## SAOUHSC_02778 (Uncharacterized oxidoreductase SAOUHSC_02778), Staphylococcus aureus

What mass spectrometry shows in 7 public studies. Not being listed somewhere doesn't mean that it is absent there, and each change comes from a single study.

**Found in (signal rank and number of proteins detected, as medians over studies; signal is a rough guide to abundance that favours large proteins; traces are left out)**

* cultured cells; no. 460 of 1500 (7 studies, 230 to 780)

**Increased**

* 3.13 µM I16 vs DMSO, exponential phase, in Staphylococcus aureus NCTC 8325 cultures in exponential growth phase: 2.2× (n=3)
* 3.13 µM I16 vs DMSO, stationary phase, in Staphylococcus aureus NCTC 8325 cultures in stationary growth phase: 1.6× (n=3)

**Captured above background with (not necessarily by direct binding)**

* ABP2 probe (2 uM) vs DMSO, in activity-based probe pull-downs from Staphylococcus aureus cells: 73× (n=3)
* ABP2 probe (5 uM) vs DMSO, in activity-based probe pull-downs from Staphylococcus aureus cells: 150× (n=3)
* ABP3 probe (2 uM) vs DMSO, in activity-based probe pull-downs from Staphylococcus aureus cells: 14× (n=3)
* ABP3 probe (5 uM) vs DMSO, in activity-based probe pull-downs from Staphylococcus aureus cells: 23× (n=3); this study has 2 more such comparisons